## Dmel\CG32564 – LD43171p in Drosophila melanogaster

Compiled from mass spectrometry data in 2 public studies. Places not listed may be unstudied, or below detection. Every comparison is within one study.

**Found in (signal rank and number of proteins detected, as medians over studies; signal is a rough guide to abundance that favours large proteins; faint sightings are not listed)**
* midgut; rank 700 of 1400 (1 study)

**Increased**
* whole third instar Drosophila melanogaster larvae; POLγ exonuclease-deficient mtDNA mutator vs tamas wild-type control: 6.2-fold (n=4)

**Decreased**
* whole third instar Drosophila melanogaster larvae; heterozygous atg2 mutation vs mtDNA mutator alone: 2.8-fold (n=4)
* whole third instar Drosophila melanogaster larvae; heterozygous dilp1 mutation vs mtDNA mutator alone: 3.2-fold (n=4)